Tubulin beta chain (PADG_02900) in Paracoccidioides brasiliensis [C1G6U5]

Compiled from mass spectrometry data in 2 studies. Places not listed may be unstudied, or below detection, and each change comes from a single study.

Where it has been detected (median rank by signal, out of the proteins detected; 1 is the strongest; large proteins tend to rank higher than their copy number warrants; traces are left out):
* cultured cells	no. 34 of 1800 (1 study)
* yeast cells	no. 99 of 1200 (1 study)

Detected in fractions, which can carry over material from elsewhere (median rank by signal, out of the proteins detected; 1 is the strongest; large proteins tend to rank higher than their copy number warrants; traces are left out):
* cultured cells, extracellular vesicles	no. 32 of 660 (1 study)